== Rattus norvegicus Commd2 (COMM domain containing 2) ==

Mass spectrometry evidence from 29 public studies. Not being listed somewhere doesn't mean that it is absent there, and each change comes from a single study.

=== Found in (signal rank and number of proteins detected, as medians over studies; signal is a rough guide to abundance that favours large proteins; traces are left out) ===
INS-1E cells; #1800 of 10000 (1 study)
frontal cortex; #1300 of 4800 (1 study)
NR8383 cells; #1500 of 6000 (1 study)
kidney; #1800 of 7300 (3 studies, 1600 to 2000)
lung; #1900 of 7600 (2 studies, 1500 to 2300)
PC12 cells; #1700 of 3900 (1 study)
trigeminal ganglion; #2100 of 4800 (1 study)
kidney tubules; #2400 of 5900 (1 study)
liver; #2100 of 4600 (3 studies, 1500 to 2300)
cardiac fibroblasts; #1900 of 2800 (1 study)
bone marrow mesenchymal stromal cells; #3100 of 7300 (1 study)
hippocampus; #3200 of 6800 (4 studies, 2600 to 3800)
heart left ventricle; #2600 of 3900 (1 study)
primitive heart tube; #3500 of 7100 (1 study)
glomerulus; #3300 of 6200 (1 study)
cardiomyocytes; #3000 of 4800 (2 studies, 2600 to 3400)
heart; #2900 of 4500 (4 studies, 2200 to 3900)
cultured neuronal cells; #3500 of 6300 (1 study)
left atrium; #3400 of 5600 (1 study)
right atrium; #3500 of 5700 (1 study)
testis; #3400 of 5600 (1 study)
heart primordium; #3900 of 7200 (1 study)
left ventricle; #3500 of 5400 (1 study)
right ventricle; #3500 of 5300 (1 study)
neurointermediate lobe of pituitary; #5100 of 7800 (1 study)

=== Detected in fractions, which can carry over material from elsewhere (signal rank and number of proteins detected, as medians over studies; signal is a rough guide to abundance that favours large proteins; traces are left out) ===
INS-1E cells, membranes; #1200 of 9300 (1 study)
INS-1E cells, cytoplasm; #1800 of 6800 (1 study)

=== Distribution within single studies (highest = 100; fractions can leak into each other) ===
kidney 100, lung 74, skeletal muscle 44, testis 42
fractions of INS-1E cells: membranes 100, whole 66, cytoplasm 60, nucleus 15

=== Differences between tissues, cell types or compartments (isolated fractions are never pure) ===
Rattus norvegicus | cardiac fibroblasts vs cardiomyocytes | 1.9× higher (n=3)
Rattus norvegicus INS-1E cells | nucleus vs total lysate | 4.5× lower (n=3)
Rattus norvegicus | leg muscle vs kidney | 2.1× lower (n=4)
Rattus norvegicus | testis vs kidney | 2.3× lower (n=4)